Title: ypbS (Uncharacterized protein YpbS) in Bacillus subtilis

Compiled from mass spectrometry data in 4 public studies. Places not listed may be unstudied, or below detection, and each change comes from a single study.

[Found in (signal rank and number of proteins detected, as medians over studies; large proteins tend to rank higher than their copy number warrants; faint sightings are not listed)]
cultured cells: no. 400 of 1800 (3 studies, 330 to 630)
pellicle biofilm: no. 1600 of 2500 (1 study)

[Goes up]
3% ethanol (60 min) vs untreated, in stressosome deletion strain — Bacillus subtilis PY79 cells with clean deletion of rsbRA-rsbS and all other stressosome components — 2.9× (n=3)
3% ethanol (60 min) vs untreated, in rsbRA/rsbS stop-codon strain — Bacillus subtilis PY79 cells with stop codons in rsbRA and rsbS and deletion of other stressosome components — 4.4× (n=3)

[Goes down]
stressosome component deletion vs wild type, untreated — Bacillus subtilis PY79 cells with clean deletion of rsbRA-rsbS and all other stressosome components vs Bacillus subtilis PY79 wild-type cells — 1.6× (n=3)
rsbRA and rsbS stop codons with other stressosome component deletions vs wild type, untreated — Bacillus subtilis PY79 cells with stop codons in rsbRA and rsbS and deletion of other stressosome components vs Bacillus subtilis PY79 wild-type cells — 1.9× (n=3)
15 min at 54 °C vs before heat shock, wild type — Bacillus subtilis cultures grown in LB medium at 37 °C — 2.2× (n=3)
ymcA deletion vs wild type, late exponential phase — Bacillus subtilis 168 cells grown in LB — 2.7× (n=4)